Enterococcus faecalis EF_0940 Folate family ECF transporter S component

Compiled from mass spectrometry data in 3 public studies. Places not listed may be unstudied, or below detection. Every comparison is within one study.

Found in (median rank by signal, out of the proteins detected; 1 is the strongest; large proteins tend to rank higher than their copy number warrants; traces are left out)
- cultured cells | #780 of 1700 (1 study)

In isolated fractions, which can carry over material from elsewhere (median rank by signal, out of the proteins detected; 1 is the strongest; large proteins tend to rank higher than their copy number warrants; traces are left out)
- cultured cells, soluble fraction | #440 of 1500 (1 study)

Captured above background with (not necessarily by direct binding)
- probe A-PM-P2 50 µM vs DMSO, in probe-labelled Enterococcus faecalis V583 cells, avidin pull-down: quantified only in P2 50 µM (n=4)